== Zinc finger protein 207 (I79_001063) in Cricetulus griseus ==

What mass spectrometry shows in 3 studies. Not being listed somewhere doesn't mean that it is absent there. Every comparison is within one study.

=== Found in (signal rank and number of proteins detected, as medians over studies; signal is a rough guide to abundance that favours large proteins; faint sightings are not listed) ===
CHO-K1GS cells | no. 1200 of 4700 (1 study)
V79 cells | no. 1200 of 2200 (1 study)
CHO-K1 cells | no. 1800 of 5000 (2 studies, 810 to 2800)